## NBP35 (Cytosolic Fe-S cluster assembly factor NBP35), Oryza sativa [Q6K5H0]

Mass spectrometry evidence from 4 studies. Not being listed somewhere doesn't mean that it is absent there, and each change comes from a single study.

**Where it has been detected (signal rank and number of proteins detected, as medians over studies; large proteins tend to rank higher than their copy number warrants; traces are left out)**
• seed	rank 1500 of 6000 (1 study)
• leaf	rank 1900 of 7800 (3 studies, 1900 to 5300)
• cultured cells	rank 1200 of 1900 (1 study)